# tsr2 Pre-rRNA-processing protein TSR2 homolog in Danio rerio

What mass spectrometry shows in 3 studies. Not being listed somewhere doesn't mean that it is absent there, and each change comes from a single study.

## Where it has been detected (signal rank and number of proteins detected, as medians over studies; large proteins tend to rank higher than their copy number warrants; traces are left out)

liver; rank 2200 of 5200 (1 study)
PAC2 cells; rank 2700 of 6400 (1 study)
larva; rank 4100 of 6000 (1 study)

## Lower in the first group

zebrafish PAC2 embryonic cell line cultured cells; day 14 (stationary phase) vs day 8 (exponential phase): 1.9-fold (n=4)
zebrafish PAC2 embryonic cell line cultured cells; day 28 (late stationary phase) vs day 4 (early exponential phase): 2.2-fold (n=3)
zebrafish PAC2 embryonic cell line cultured cells; day 18 (early stationary phase) vs day 7 (mid-exponential phase): 2-fold (n=3)